**Bos taurus HINT1, Adenosine 5'-monophosphoramidase HINT1 [P62958]**

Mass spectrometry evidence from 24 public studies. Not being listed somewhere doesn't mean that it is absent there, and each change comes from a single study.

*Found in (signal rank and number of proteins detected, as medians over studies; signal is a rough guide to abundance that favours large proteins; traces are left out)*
- vitreous humor — no. 92 of 1200 (1 study)
- liver — no. 110 of 720 (1 study)
- skeletal muscle — no. 120 of 940 (1 study)
- corpus luteum — no. 220 of 1700 (1 study)
- anterior pituitary — no. 340 of 3800 (1 study)
- oocytes — no. 210 of 700 (2 studies, 80 to 340)
- longissimus thoracis muscle — no. 200 of 600 (1 study)
- cerebral cortex — no. 320 of 1200 (1 study)
- kidney — no. 700 of 5200 (1 study)
- granulosa cells — no. 630 of 4100 (1 study)
- cumulus cells — no. 540 of 2100 (1 study)
- endometrial epithelial cells — no. 540 of 1700 (1 study)
- testis — no. 890 of 4400 (1 study)
- soft palate epithelial cells (Bos taurus with Foot-and-mouth disease virus) — no. 690 of 2400 (1 study)
- rumen wall — no. 350 of 560 (1 study)
- sperm — no. 640 of 1700 (3 studies, 430 to 830)
- submandibular gland — no. 960 of 3100 (1 study)
- rumen epithelium — no. 1100 of 3000 (1 study)
- arcuate nucleus — no. 2000 of 4300 (1 study)

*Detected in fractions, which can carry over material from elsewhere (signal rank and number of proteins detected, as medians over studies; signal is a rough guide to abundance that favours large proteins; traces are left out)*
- lens cortex, soluble fraction — no. 100 of 710 (1 study)
- seminal plasma, extracellular vesicles — no. 330 of 1800 (1 study)
- uterine fluid, extracellular vesicles — no. 510 of 2100 (1 study)
- rod outer segments, membranes — no. 700 of 2900 (1 study)

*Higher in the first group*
- corpus luteum of German Fleckvieh dairy cows | estrous cycle day 8-12 vs day 5-7 | 1.6-fold (n=8)

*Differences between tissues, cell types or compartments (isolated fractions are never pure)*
- soluble fraction of lens cortex fiber cells from bovine lenses | outer cortex region 1 vs outer cortex region 2 | 1.6-fold lower (n=4)
- insoluble fraction of lens cortex fiber cells from bovine lenses | outer cortex region 2 vs inner cortex | 2.1-fold lower (n=4)